Effect of CDDO on proteins near MAFG in human HEK293T cells

CDDO is a synthetic triterpenoid that modifies reactive cysteines on KEAP1, so NRF2 escapes degradation and builds up in the nucleus. Once there, NRF2 pairs with small MAF proteins such as MAFG. HEK293T cells expressing MAFG fused to the biotin ligase miniTurbo were treated with CDDO or DMSO vehicle and pulsed with biotin, and streptavidin-captured proteins were compared.

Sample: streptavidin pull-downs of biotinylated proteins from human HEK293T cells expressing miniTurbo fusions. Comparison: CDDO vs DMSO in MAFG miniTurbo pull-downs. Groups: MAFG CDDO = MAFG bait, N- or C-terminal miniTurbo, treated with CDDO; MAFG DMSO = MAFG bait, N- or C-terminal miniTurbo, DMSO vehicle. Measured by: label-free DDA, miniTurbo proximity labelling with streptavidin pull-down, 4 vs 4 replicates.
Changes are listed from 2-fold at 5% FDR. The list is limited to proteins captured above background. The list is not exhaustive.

Of 2581 proteins compared, 1 was higher and none lower in “MAFG CDDO” than in “MAFG DMSO”.

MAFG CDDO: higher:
  NFE2L2 [Q16236]  5.7-fold

NRF2 rises near MAFG after CDDO. This is what KEAP1 inhibition should produce as stabilized NRF2 joins its MAF partner.